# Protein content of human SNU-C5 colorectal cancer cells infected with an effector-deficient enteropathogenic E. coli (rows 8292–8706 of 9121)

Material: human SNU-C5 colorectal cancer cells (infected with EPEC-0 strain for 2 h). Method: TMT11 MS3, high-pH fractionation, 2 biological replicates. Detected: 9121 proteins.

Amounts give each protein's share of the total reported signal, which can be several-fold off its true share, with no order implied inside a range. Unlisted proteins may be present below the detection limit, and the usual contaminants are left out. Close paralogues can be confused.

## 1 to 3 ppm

| gene | protein name | matched species |
| --- | --- | --- |
| AATK | Serine/threonine-protein kinase LMTK1 | Homo sapiens |
| ADAM8 | Disintegrin and metalloproteinase domain-containing protein 8 | Homo sapiens |
| ADAT3 | Probable inactive tRNA-specific adenosine deaminase-like protein 3 | Homo sapiens |
| agp | Glucose-1-phosphatase | Escherichia coli |
| ampC | Beta-lactamase | Escherichia coli |
| ANAPC13 | Anaphase-promoting complex subunit 13 | Homo sapiens |
| ANKRD13C | Ankyrin repeat domain-containing protein 13C | Homo sapiens |
| ANKRD44 | Serine/threonine-protein phosphatase 6 regulatory ankyrin repeat subunit B | Homo sapiens |
| ansA | L-asparaginase 1 | Escherichia coli |
| ARHGEF10L | Rho guanine nucleotide exchange factor 10-like protein | Homo sapiens |
| ARHGEF35 | Rho guanine nucleotide exchange factor 35 | Homo sapiens |
| ARID3B | AT-rich interactive domain-containing protein 3B | Homo sapiens |
| ARL15 | ADP-ribosylation factor-like protein 15 | Homo sapiens |
| ARMC5 | Armadillo repeat-containing protein 5 | Homo sapiens |
| ATL1 | Atlastin-1 | Homo sapiens |
| AZI2 | 5-azacytidine-induced protein 2 | Homo sapiens |
| BHLHA15 | Class A basic helix-loop-helix protein 15 | Homo sapiens |
| BLZF1 | Golgin-45 | Homo sapiens |
| BMPR2 | Bone morphogenetic protein receptor type-2 | Homo sapiens |
| BORA | Protein aurora borealis | Homo sapiens |
| BRPF3 | Bromodomain and PHD finger-containing protein 3 | Homo sapiens |
| BSCL2 | Seipin | Homo sapiens |
| CBFA2T2 | Protein CBFA2T2 | Homo sapiens |
| CBX2 | Chromobox protein homolog 2 | Homo sapiens |
| CCN2 | CCN family member 2 | Homo sapiens |
| CCNE2 | G1/S-specific cyclin-E2 | Homo sapiens |
| CDC25C | M-phase inducer phosphatase 3 | Homo sapiens |
| CDK10 | Cyclin-dependent kinase 10 | Homo sapiens |
| CENPL | Centromere protein L | Homo sapiens |
| CEP162 | Centrosomal protein of 162 kDa | Homo sapiens |
| CEP20 | Centrosomal protein 20 | Homo sapiens |
| CEP89 | Centrosomal protein of 89 kDa | Homo sapiens |
| chbB | PTS system N,N'-diacetylchitobiose-specific EIIB component | Escherichia coli |
| CHKB | Choline/ethanolamine kinase | Homo sapiens |
| CMTM7 | CKLF-like MARVEL transmembrane domain-containing protein 7 | Homo sapiens |
| corA | Magnesium transport protein CorA | Escherichia coli |
| CPAP | Centrosomal P4.1-associated protein | Homo sapiens |
| cpdA | 3',5'-cyclic adenosine monophosphate phosphodiesterase CpdA | Escherichia coli |
| CPEB3 | Cytoplasmic polyadenylation element-binding protein 3 | Homo sapiens |
| CRLS1 | Cardiolipin synthase (CMP-forming) | Homo sapiens |
| CRY1 | Cryptochrome-1 | Homo sapiens |
| CRY2 | Cryptochrome-2 | Homo sapiens |
| CSGALNACT2 | Chondroitin sulfate N-acetylgalactosaminyltransferase 2 | Homo sapiens |
| cspG | Cold shock-like protein CspG | Escherichia coli |
| CTAGE1 | cTAGE family member 2 | Homo sapiens |
| cutC | PF03932 family protein CutC | Escherichia coli |
| cyaY | Iron-sulfur cluster assembly protein CyaY | Escherichia coli |
| CYB561A3 | Lysosomal membrane ascorbate-dependent ferrireductase CYB561A3 | Homo sapiens |
| cycA | D-serine/D-alanine/glycine transporter | Escherichia coli |
| CYHR1 | Cysteine and histidine-rich protein 1 | Homo sapiens |
| CYLD | Ubiquitin carboxyl-terminal hydrolase CYLD | Homo sapiens |
| cyoA | Cytochrome bo(3) ubiquinol oxidase subunit 2 | Escherichia coli |
| cysE | Serine acetyltransferase | Escherichia coli |
| DCBLD1 | Discoidin, CUB and LCCL domain-containing protein 1 | Homo sapiens |
| ddlB | D-alanine--D-alanine ligase B | Escherichia coli |
| dedD | Cell division protein DedD | Escherichia coli |
| DENND3 | DENN domain-containing protein 3 | Homo sapiens |
| DENND4B | DENN domain-containing protein 4B | Homo sapiens |
| DEPDC1B | DEP domain-containing protein 1B | Homo sapiens |
| dgcJ | Probable diguanylate cyclase DgcJ | Escherichia coli |
| DGCR2 | Integral membrane protein DGCR2/IDD | Homo sapiens |
| DGCR6L | Protein DGCR6L | Homo sapiens |
| dnaB | Replicative DNA helicase DnaB | Escherichia coli |
| dnaC | Replicative helicase loader DnaC | Escherichia coli |
| DNAJB9 | DnaJ homolog subfamily B member 9 | Homo sapiens |
| DNAL1 | Dynein axonemal light chain 1 | Homo sapiens |
| dxs | 1-deoxy-D-xylulose-5-phosphate synthase | Escherichia coli |
| E2F8 | Transcription factor E2F8 | Homo sapiens |
| ECDH10B_2409 | CinA-like protein | Escherichia coli |
| EEIG2 | EEIG family member 2 | Homo sapiens |
| EFCAB7 | EF-hand calcium-binding domain-containing protein 7 | Homo sapiens |
| ENC1 | Ectoderm-neural cortex protein 1 | Homo sapiens |
| EOLA2 | Protein EOLA2 | Homo sapiens |
| EPB41L4B | Band 4.1-like protein 4B | Homo sapiens |
| EZH1 | Histone-lysine N-methyltransferase EZH1 | Homo sapiens |
| FAAH | Fatty-acid amide hydrolase 1 | Homo sapiens |
| FAM110A | Protein FAM110A | Homo sapiens |
| FAM219B | Protein FAM219B | Homo sapiens |
| FANCE | Fanconi anemia group E protein | Homo sapiens |
| FBH1 | F-box DNA helicase 1 | Homo sapiens |
| FBRSL1 | Fibrosin-1-like protein | Homo sapiens |
| fepC | Ferric enterobactin transport ATP-binding protein FepC | Escherichia coli |
| FERRY3 | Ferry endosomal RAB5 effector complex subunit 3 | Homo sapiens |
| FIG4 | Polyphosphoinositide phosphatase | Homo sapiens |
| fkpB | FKBP-type 16 kDa peptidyl-prolyl cis-trans isomerase | Escherichia coli |
| flgH | Flagellar L-ring protein | Escherichia coli |
| FNIP1 | Folliculin-interacting protein 1 | Homo sapiens |
| folA | Dihydrofolate reductase | Escherichia coli |
| FOXRED2 | FAD-dependent oxidoreductase domain-containing protein 2 | Homo sapiens |
| ftsE | Cell division ATP-binding protein FtsE | Escherichia coli |
| fumB | Fumarate hydratase class I, anaerobic | Escherichia coli |
| FUT4 | Alpha-(1,3)-fucosyltransferase 4 | Homo sapiens |
| GABARAPL1 | Gamma-aminobutyric acid receptor-associated protein-like 1 | Homo sapiens |
| galK | Galactokinase | Escherichia coli |
| GIGYF1 | GRB10-interacting GYF protein 1 | Homo sapiens |
| GJB5 | Gap junction beta-5 protein | Homo sapiens |
| glpR | Glycerol-3-phosphate regulon repressor | Escherichia coli |
| gmk | Guanylate kinase | Escherichia coli |
| gmm | GDP-mannose mannosyl hydrolase | Escherichia coli |
| GNA15 | Guanine nucleotide-binding protein subunit alpha-15 | Homo sapiens |
| GPSM1 | G-protein-signaling modulator 1 | Homo sapiens |
| GRB10 | Growth factor receptor-bound protein 10 | Homo sapiens |
| GSTO2 | Glutathione S-transferase omega-2 | Homo sapiens |
| GTF2IRD1 | General transcription factor II-I repeat domain-containing protein 1 | Homo sapiens |
| HCFC2 | Host cell factor 2 | Homo sapiens |
| hisC | Histidinol-phosphate aminotransferase | Escherichia coli |
| HOXA4 | Homeobox protein Hox-A4 | Homo sapiens |
| HOXC6 | Homeobox protein Hox-C6 | Homo sapiens |
| HROB | Homologous recombination OB-fold protein | Homo sapiens |
| HSF2 | Heat shock factor protein 2 | Homo sapiens |
| HSPBAP1 | HSPB1-associated protein 1 | Homo sapiens |
| hypE | Carbamoyl dehydratase HypE | Escherichia coli |
| IFT122 | Intraflagellar transport protein 122 homolog | Homo sapiens |
| IFT70B | Intraflagellar transport protein 70B | Homo sapiens |
| IGSF3 | Immunoglobulin superfamily member 3 | Homo sapiens |
| ITGB2 | Integrin beta-2 | Homo sapiens |
| ITGB8 | Integrin beta-8 | Homo sapiens |
| ITPR1 | Inositol 1,4,5-trisphosphate-gated calcium channel ITPR1 | Homo sapiens |
| JAG2 | Protein jagged-2 | Homo sapiens |
| KCNK5 | Potassium channel subfamily K member 5 | Homo sapiens |
| kdgK | 2-dehydro-3-deoxygluconokinase | Escherichia coli |
| KDM4C | Lysine-specific demethylase 4C | Homo sapiens |
| KDM6B | Lysine-specific demethylase 6B | Homo sapiens |
| KSR1 | Kinase suppressor of Ras 1 | Homo sapiens |
| LACC1 | Purine nucleoside phosphorylase LACC1 | Homo sapiens |
| LAMA1 | Laminin subunit alpha-1 | Homo sapiens |
| LDHAL6A | L-lactate dehydrogenase A-like 6A | Homo sapiens |
| LIPE | Hormone-sensitive lipase | Homo sapiens |
| LRP1 | Prolow-density lipoprotein receptor-related protein 1 | Homo sapiens |
| LRP6 | Low-density lipoprotein receptor-related protein 6 | Homo sapiens |
| LRRC45 | Leucine-rich repeat-containing protein 45 | Homo sapiens |
| LY6D | Lymphocyte antigen 6D | Homo sapiens |
| MAP2K6 | Dual specificity mitogen-activated protein kinase kinase 6 | Homo sapiens |
| MAP3K3 | Mitogen-activated protein kinase kinase kinase 3 | Homo sapiens |
| mazG | Nucleoside triphosphate pyrophosphohydrolase | Escherichia coli |
| MCPH1 | Microcephalin | Homo sapiens |
| MEF2A | Myocyte-specific enhancer factor 2A | Homo sapiens |
| MINDY4 | Probable ubiquitin carboxyl-terminal hydrolase MINDY-4 | Homo sapiens |
| mltA | Membrane-bound lytic murein transglycosylase A | Escherichia coli |
| moeB | Molybdopterin-synthase adenylyltransferase | Escherichia coli |
| MOSPD1 | Motile sperm domain-containing protein 1 | Homo sapiens |
| MPV17L2 | Mpv17-like protein 2 | Homo sapiens |
| mscK | Mechanosensitive channel MscK | Escherichia coli |
| napA | Periplasmic nitrate reductase | Escherichia coli |
| NDOR1 | NADPH-dependent diflavin oxidoreductase 1 | Homo sapiens |
| NDUFAF8 | NADH dehydrogenase [ubiquinone] 1 alpha subcomplex assembly factor 8 | Homo sapiens |
| NEIL2 | Endonuclease 8-like 2 | Homo sapiens |
| NEURL4 | Neuralized-like protein 4 | Homo sapiens |
| NFKBIE | NF-kappa-B inhibitor epsilon | Homo sapiens |
| nlpI | Lipoprotein NlpI | Escherichia coli |
| NMNAT3 | Nicotinamide/nicotinic acid mononucleotide adenylyltransferase 3 | Homo sapiens |
| NTN1 | Netrin-1 | Homo sapiens |
| nuoA | NADH-quinone oxidoreductase subunit A | Escherichia coli |
| nuoI | NADH-quinone oxidoreductase subunit I | Escherichia coli |
| OGFOD3 | 2-oxoglutarate and iron-dependent oxygenase domain-containing protein 3 | Homo sapiens |
| OGG1 | N-glycosylase/DNA lyase | Homo sapiens |
| OIP5 | Protein Mis18-beta | Homo sapiens |
| oppD | Oligopeptide transport ATP-binding protein OppD | Escherichia coli |
| OVOL1 | Putative transcription factor Ovo-like 1 | Homo sapiens |
| PACRGL | PACRG-like protein | Homo sapiens |
| PACS2 | Phosphofurin acidic cluster sorting protein 2 | Homo sapiens |
| PAM | Peptidyl-glycine alpha-amidating monooxygenase | Homo sapiens |
| PANK3 | Pantothenate kinase 3 | Homo sapiens |
| PAOX | Peroxisomal N(1)-acetyl-spermine/spermidine oxidase | Homo sapiens |
| PCBP4 | Poly(rC)-binding protein 4 | Homo sapiens |
| PDE4D | 3',5'-cyclic-AMP phosphodiesterase 4D | Homo sapiens |
| pdeL | Cyclic di-GMP phosphodiesterase PdeL | Escherichia coli |
| pdhR | Pyruvate dehydrogenase complex repressor | Escherichia coli |
| PDK2 | [Pyruvate dehydrogenase (acetyl-transferring)] kinase isozyme 2, mitochondrial | Homo sapiens |
| PEX26 | Peroxisome assembly protein 26 | Homo sapiens |
| PHF12 | PHD finger protein 12 | Homo sapiens |
| PHLDB3 | Pleckstrin homology-like domain family B member 3 | Homo sapiens |
| PIK3C2B | Phosphatidylinositol 4-phosphate 3-kinase C2 domain-containing subunit beta | Homo sapiens |
| PIK3CD | Phosphatidylinositol 4,5-bisphosphate 3-kinase catalytic subunit delta isoform | Homo sapiens |
| PIP5K1C | Phosphatidylinositol 4-phosphate 5-kinase type-1 gamma | Homo sapiens |
| PITPNM1 | Membrane-associated phosphatidylinositol transfer protein 1 | Homo sapiens |
| PML | Protein PML | Homo sapiens |
| pncB | Nicotinate phosphoribosyltransferase | Escherichia coli |
| POLD4 | DNA polymerase delta subunit 4 | Homo sapiens |
| POLH | DNA polymerase eta | Homo sapiens |
| POLR2J3 | DNA-directed RNA polymerase II subunit RPB11-b2 | Homo sapiens |
| potF | Putrescine-binding periplasmic protein PotF | Escherichia coli |
| PPFIA3 | Liprin-alpha-3 | Homo sapiens |
| PPFIBP2 | Liprin-beta-2 | Homo sapiens |
| PPP2R3A | Serine/threonine-protein phosphatase 2A regulatory subunit B'' subunit alpha | Homo sapiens |
| PPP3CC | Serine/threonine-protein phosphatase 2B catalytic subunit gamma isoform | Homo sapiens |
| PPP4R4 | Serine/threonine-protein phosphatase 4 regulatory subunit 4 | Homo sapiens |
| PPRC1 | Peroxisome proliferator-activated receptor gamma coactivator-related protein 1 | Homo sapiens |
| PRADC1 | Protease-associated domain-containing protein 1 | Homo sapiens |
| PRDM15 | PR domain zinc finger protein 15 | Homo sapiens |
| PRKAB2 | 5'-AMP-activated protein kinase subunit beta-2 | Homo sapiens |
| PRR14 | Proline-rich protein 14 | Homo sapiens |
| PSD4 | PH and SEC7 domain-containing protein 4 | Homo sapiens |
| PTDSS2 | Phosphatidylserine synthase 2 | Homo sapiens |
| qorB | Quinone oxidoreductase 2 | Escherichia coli |
| QPCTL | Glutaminyl-peptide cyclotransferase-like protein | Homo sapiens |
| RAB15 | Ras-related protein Rab-15 | Homo sapiens |
| radA | DNA repair protein RadA | Escherichia coli |
| RARG | Retinoic acid receptor gamma | Homo sapiens |
| RASSF5 | Ras association domain-containing protein 5 | Homo sapiens |
| RB1CC1 | RB1-inducible coiled-coil protein 1 | Homo sapiens |
| RBAK | RB-associated KRAB zinc finger protein | Homo sapiens |
| RBM38 | RNA-binding protein 38 | Homo sapiens |
| RBM48 | RNA-binding protein 48 | Homo sapiens |
| RDH12 | Retinol dehydrogenase 12 | Homo sapiens |
| RFX3 | Transcription factor RFX3 | Homo sapiens |
| ribF | Bifunctional riboflavin kinase/FMN adenylyltransferase | Escherichia coli |
| rihA | Pyrimidine-specific ribonucleoside hydrolase RihA | Escherichia coli |
| rluD | Ribosomal large subunit pseudouridine synthase D | Escherichia coli |
| rluE | Ribosomal large subunit pseudouridine synthase E | Escherichia coli |
| rluF | Dual-specificity RNA pseudouridine synthase RluF | Escherichia coli |
| RNF135 | E3 ubiquitin-protein ligase RNF135 | Homo sapiens |
| rnt | Ribonuclease T | Escherichia coli |
| RSPRY1 | RING finger and SPRY domain-containing protein 1 | Homo sapiens |
| rsxC | Ion-translocating oxidoreductase complex subunit C | Escherichia coli |
| ruvA | Holliday junction branch migration complex subunit RuvA | Escherichia coli |
| S100A9 | Protein S100-A9 | Homo sapiens |
| SCLT1 | Sodium channel and clathrin linker 1 | Homo sapiens |
| SCYL3 | Protein-associating with the carboxyl-terminal domain of ezrin | Homo sapiens |
| SEC22A | Vesicle-trafficking protein SEC22a | Homo sapiens |
| SECISBP2 | Selenocysteine insertion sequence-binding protein 2 | Homo sapiens |
| SEMA3C | Semaphorin-3C | Homo sapiens |
| SENP7 | Sentrin-specific protease 7 | Homo sapiens |
| SESTD1 | SEC14 domain and spectrin repeat-containing protein 1 | Homo sapiens |
| SFR1 | Swi5-dependent recombination DNA repair protein 1 homolog | Homo sapiens |
| SHQ1 | Protein SHQ1 homolog | Homo sapiens |
| SLC22A5 | Organic cation/carnitine transporter 2 | Homo sapiens |
| SLC25A23 | Mitochondrial adenyl nucleotide antiporter SLC25A23 | Homo sapiens |
| SLC25A36 | Solute carrier family 25 member 36 | Homo sapiens |
| SLC27A3 | Long-chain fatty acid transport protein 3 | Homo sapiens |
| SLC35B3 | Adenosine 3'-phospho 5'-phosphosulfate transporter 2 | Homo sapiens |
| SLC36A1 | Proton-coupled amino acid transporter 1 | Homo sapiens |
| SLC41A1 | Solute carrier family 41 member 1 | Homo sapiens |
| SNAP47 | Synaptosomal-associated protein 47 | Homo sapiens |
| SNRNP48 | U11/U12 small nuclear ribonucleoprotein 48 kDa protein | Homo sapiens |
| SNX16 | Sorting nexin-16 | Homo sapiens |
| SNX19 | Sorting nexin-19 | Homo sapiens |
| STYX | Serine/threonine/tyrosine-interacting protein | Homo sapiens |
| SUPT3H | Transcription initiation protein SPT3 homolog | Homo sapiens |
| SYTL1 | Synaptotagmin-like protein 1 | Homo sapiens |
| TAF1C | TATA box-binding protein-associated factor RNA polymerase I subunit C | Homo sapiens |
| TANC2 | Protein TANC2 | Homo sapiens |
| TBC1D7 | TBC1 domain family member 7 | Homo sapiens |
| TBCEL | Tubulin-specific chaperone cofactor E-like protein | Homo sapiens |
| TEDC1 | Tubulin epsilon and delta complex protein 1 | Homo sapiens |
| TGFBR2 | TGF-beta receptor type-2 | Homo sapiens |
| THAP4 | Peroxynitrite isomerase THAP4 | Homo sapiens |
| TMEM127 | Transmembrane protein 127 | Homo sapiens |
| TMEM132A | Transmembrane protein 132A | Homo sapiens |
| TMEM186 | Transmembrane protein 186 | Homo sapiens |
| TMEM248 | Transmembrane protein 248 | Homo sapiens |
| TNFAIP1 | BTB/POZ domain-containing adapter for CUL3-mediated RhoA degradation protein 2 | Homo sapiens |
| TNFRSF10C | Tumor necrosis factor receptor superfamily member 10C | Homo sapiens |
| TNFRSF21 | Tumor necrosis factor receptor superfamily member 21 | Homo sapiens |
| TNFSF9 | Tumor necrosis factor ligand superfamily member 9 | Homo sapiens |
| TOP1MT | DNA topoisomerase I, mitochondrial | Homo sapiens |
| TOPORS | E3 ubiquitin-protein ligase Topors | Homo sapiens |
| TREX1 | Three-prime repair exonuclease 1 | Homo sapiens |
| TRIM44 | Tripartite motif-containing protein 44 | Homo sapiens |
| TRIM6 | Tripartite motif-containing protein 6 | Homo sapiens |
| truB | tRNA pseudouridine synthase B | Escherichia coli |
| tsaD | tRNA N6-adenosine threonylcarbamoyltransferase | Escherichia coli |
| TSPAN4 | Tetraspanin-4 | Homo sapiens |
| TUBE1 | Tubulin epsilon chain | Homo sapiens |
| tyrA | T-protein | Escherichia coli |
| UBE3D | E3 ubiquitin-protein ligase E3D | Homo sapiens |
| ubiB | Probable protein kinase UbiB | Escherichia coli |
| ULBP2 | UL16-binding protein 2 | Homo sapiens |
| ULK1 | Serine/threonine-protein kinase ULK1 | Homo sapiens |
| USP43 | Ubiquitin carboxyl-terminal hydrolase 43 | Homo sapiens |
| USP45 | Ubiquitin carboxyl-terminal hydrolase 45 | Homo sapiens |
| VAMP5 | Vesicle-associated membrane protein 5 | Homo sapiens |
| VDR | Vitamin D3 receptor | Homo sapiens |
| WDR19 | WD repeat-containing protein 19 | Homo sapiens |
| WNK2 | Serine/threonine-protein kinase WNK2 | Homo sapiens |
| WWC1 | Protein KIBRA | Homo sapiens |
| XK | Endoplasmic reticulum membrane adapter protein XK | Homo sapiens |
| xseB | Exodeoxyribonuclease 7 small subunit | Escherichia coli |
| XYLT2 | Xylosyltransferase 2 | Homo sapiens |
| yaaA | DNA-binding and peroxide stress resistance protein YaaA | Escherichia coli |
| yaiL | Uncharacterized protein YaiL | Escherichia coli |
| ybcY | Putative uncharacterized protein YbcY | Escherichia coli |
| ybeL | Uncharacterized protein YbeL | Escherichia coli |
| ycbX | Uncharacterized protein YcbX | Escherichia coli |
| yciK | Uncharacterized oxidoreductase YciK | Escherichia coli |
| yciT | Uncharacterized HTH-type transcriptional regulator YciT | Escherichia coli |
| ydcF | Protein YdcF | Escherichia coli |
| ydhQ | Protein YdhQ | Escherichia coli |
| ydiH | Uncharacterized protein YdiH | Escherichia coli |
| yedE | Probable transporter YedE | Escherichia coli |
| yeiE | Uncharacterized HTH-type transcriptional regulator YeiE | Escherichia coli |
| yejK | Nucleoid-associated protein YejK | Escherichia coli |
| yfaY | NMN amidohydrolase-like protein YfaY | Escherichia coli |
| yhiI | Uncharacterized protein YhiI | Escherichia coli |
| yicH | AsmA family protein YicH | Escherichia coli |
| ypfJ | Uncharacterized protein YpfJ | Escherichia coli |
| yqgE | UPF0301 protein YqgE | Escherichia coli |
| zapD | Cell division protein ZapD | Escherichia coli |
| ZBED3 | Zinc finger BED domain-containing protein 3 | Homo sapiens |
| ZBTB38 | Zinc finger and BTB domain-containing protein 38 | Homo sapiens |
| ZBTB45 | Zinc finger and BTB domain-containing protein 45 | Homo sapiens |
| ZBTB9 | Zinc finger and BTB domain-containing protein 9 | Homo sapiens |
| ZC3H12A | Endoribonuclease ZC3H12A | Homo sapiens |
| ZFP62 | Zinc finger protein 62 homolog | Homo sapiens |
| ZFP64 | Zinc finger protein 64 | Homo sapiens |
| ZFYVE21 | Zinc finger FYVE domain-containing protein 21 | Homo sapiens |
| ZFYVE26 | Zinc finger FYVE domain-containing protein 26 | Homo sapiens |
| ZNF101 | Zinc finger protein 101 | Homo sapiens |
| ZNF124 | Zinc finger protein 124 | Homo sapiens |
| ZNF174 | Zinc finger protein 174 | Homo sapiens |
| ZNF184 | Zinc finger protein 184 | Homo sapiens |
| ZNF28 | Zinc finger protein 28 | Homo sapiens |
| ZNF324 | Zinc finger protein 324A | Homo sapiens |
| ZNF324B | Zinc finger protein 324B | Homo sapiens |
| ZNF347 | Zinc finger protein 347 | Homo sapiens |
| ZNF507 | Zinc finger protein 507 | Homo sapiens |
| ZNF516 | Zinc finger protein 516 | Homo sapiens |
| ZNF771 | Zinc finger protein 771 | Homo sapiens |
| ZNF805 | Zinc finger protein 805 | Homo sapiens |
| ZNF876P | Putative zinc finger protein 876 | Homo sapiens |

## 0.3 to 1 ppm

| symbol | name | organism |
| --- | --- | --- |
| ALDH3B1 | Aldehyde dehydrogenase family 3 member B1 | Homo sapiens |
| ALPK1 | Alpha-protein kinase 1 | Homo sapiens |
| alr | Alanine racemase, biosynthetic | Escherichia coli |
| AMT | Aminomethyltransferase, mitochondrial | Homo sapiens |
| ARHGAP24 | Rho GTPase-activating protein 24 | Homo sapiens |
| ARL6IP6 | ADP-ribosylation factor-like protein 6-interacting protein 6 | Homo sapiens |
| ARRB2 | Beta-arrestin-2 | Homo sapiens |
| C1R | Complement C1r subcomponent | Homo sapiens |
| CCDC34 | Coiled-coil domain-containing protein 34 | Homo sapiens |
| CCNQ | Cyclin-Q | Homo sapiens |
| CDCA4 | Cell division cycle-associated protein 4 | Homo sapiens |
| CEACAM1 | Cell adhesion molecule CEACAM1 | Homo sapiens |
| CNTRL | Centriolin | Homo sapiens |
| CUX2 | Homeobox protein cut-like 2 | Homo sapiens |
| DBF4 | Protein DBF4 homolog A | Homo sapiens |
| dcd | dCTP deaminase | Escherichia coli |
| DDX60 | Probable ATP-dependent RNA helicase DDX60 | Homo sapiens |
| DOP1A | Protein DOP1A | Homo sapiens |
| DPY19L4 | Probable C-mannosyltransferase DPY19L4 | Homo sapiens |
| DVL1 | Segment polarity protein dishevelled homolog DVL-1 | Homo sapiens |
| EAF2 | ELL-associated factor 2 | Homo sapiens |
| emtA | Endo-type membrane-bound lytic murein transglycosylase A | Escherichia coli |
| ENPP1 | Ectonucleotide pyrophosphatase/phosphodiesterase family member 1 | Homo sapiens |
| FAM117B | Protein FAM117B | Homo sapiens |
| FAM234A | Protein FAM234A | Homo sapiens |
| FZD2 | Frizzled-2 | Homo sapiens |
| GINM1 | Glycoprotein integral membrane protein 1 | Homo sapiens |
| GPBP1L1 | Vasculin-like protein 1 | Homo sapiens |
| IFIT2 | Interferon-induced protein with tetratricopeptide repeats 2 | Homo sapiens |
| IFT80 | Intraflagellar transport protein 80 homolog | Homo sapiens |
| ING4 | Inhibitor of growth protein 4 | Homo sapiens |
| IQGAP2 | Ras GTPase-activating-like protein IQGAP2 | Homo sapiens |
| JRKL | Jerky protein homolog-like | Homo sapiens |
| KLHDC2 | Kelch domain-containing protein 2 | Homo sapiens |
| KYAT1 | Kynurenine--oxoglutarate transaminase 1 | Homo sapiens |
| LNX1 | E3 ubiquitin-protein ligase LNX | Homo sapiens |
| lolC | Lipoprotein-releasing system transmembrane protein LolC | Escherichia coli |
| LOXL4 | Lysyl oxidase homolog 4 | Homo sapiens |
| lpxL | Lipid A biosynthesis lauroyltransferase | Escherichia coli |
| MANSC1 | MANSC domain-containing protein 1 | Homo sapiens |
| MCRIP2 | MAPK regulated corepressor interacting protein 2 | Homo sapiens |
| mgsA | Methylglyoxal synthase | Escherichia coli |
| mlaF | Intermembrane phospholipid transport system ATP-binding protein MlaF | Escherichia coli |
| MOB3B | MOB kinase activator 3B | Homo sapiens |
| MRFAP1 | MORF4 family-associated protein 1 | Homo sapiens |
| MT-ND2 | NADH-ubiquinone oxidoreductase chain 2 | Homo sapiens |
| MTF1 | Metal regulatory transcription factor 1 | Homo sapiens |
| MYRF | Myelin regulatory factor | Homo sapiens |
| nadR | Trifunctional NAD biosynthesis/regulator protein NadR | Escherichia coli |
| NPRL2 | GATOR1 complex protein NPRL2 | Homo sapiens |
| nudE | ADP compounds hydrolase NudE | Escherichia coli |
| NXN | Nucleoredoxin | Homo sapiens |
| oppC | Oligopeptide transport system permease protein OppC | Escherichia coli |
| PAN2 | PAN2-PAN3 deadenylation complex catalytic subunit PAN2 | Homo sapiens |
| PDE5A | cGMP-specific 3',5'-cyclic phosphodiesterase | Homo sapiens |
| PHF19 | PHD finger protein 19 | Homo sapiens |
| PIGQ | Phosphatidylinositol N-acetylglucosaminyltransferase subunit Q | Homo sapiens |
| PJA1 | E3 ubiquitin-protein ligase Praja-1 | Homo sapiens |
| PJA2 | E3 ubiquitin-protein ligase Praja-2 | Homo sapiens |
| pncA | Nicotinamidase | Escherichia coli |
| PPP1R13B | Apoptosis-stimulating of p53 protein 1 | Homo sapiens |
| pxpC | 5-oxoprolinase subunit C | Escherichia coli |
| R3HDM2 | R3H domain-containing protein 2 | Homo sapiens |
| RILP | Rab-interacting lysosomal protein | Homo sapiens |
| RNF8 | E3 ubiquitin-protein ligase RNF8 | Homo sapiens |
| rnhB | Ribonuclease HII | Escherichia coli |
| ROGDI | Protein rogdi homolog | Homo sapiens |
| selB | Selenocysteine-specific elongation factor | Escherichia coli |
| SERPINE1 | Plasminogen activator inhibitor 1 | Homo sapiens |
| SLC25A28 | Mitoferrin-2 | Homo sapiens |
| SLC25A37 | Mitoferrin-1 | Homo sapiens |
| SLC35C1 | GDP-fucose transporter 1 | Homo sapiens |
| SLC7A6 | Y+L amino acid transporter 2 | Homo sapiens |
| SPATA2 | Spermatogenesis-associated protein 2 | Homo sapiens |
| STK16 | Serine/threonine-protein kinase 16 | Homo sapiens |
| SULT1A1 | Sulfotransferase 1A1 | Homo sapiens |
| SYTL4 | Synaptotagmin-like protein 4 | Homo sapiens |
| TANGO2 | Transport and Golgi organization protein 2 homolog | Homo sapiens |
| TEPSIN | AP-4 complex accessory subunit Tepsin | Homo sapiens |
| TMEM101 | Transmembrane protein 101 | Homo sapiens |
| tnaA | Tryptophanase | Escherichia coli |
| TRIM14 | Tripartite motif-containing protein 14 | Homo sapiens |
| TYK2 | Non-receptor tyrosine-protein kinase TYK2 | Homo sapiens |
| ULBP3 | UL16-binding protein 3 | Homo sapiens |
| UPRT | Uracil phosphoribosyltransferase homolog | Homo sapiens |
| uvrB | UvrABC system protein B | Escherichia coli |
| WDR20 | WD repeat-containing protein 20 | Homo sapiens |
| wecE | dTDP-4-amino-4,6-dideoxygalactose transaminase | Escherichia coli |
| ychJ | UPF0225 protein YchJ | Escherichia coli |
| yebE | Inner membrane protein YebE | Escherichia coli |
| ZDHHC18 | Palmitoyltransferase ZDHHC18 | Homo sapiens |
| ZNF275 | Zinc finger protein 275 | Homo sapiens |
| ZNF317 | Zinc finger protein 317 | Homo sapiens |
| ZNF480 | Zinc finger protein 480 | Homo sapiens |
| ZNF672 | Zinc finger protein 672 | Homo sapiens |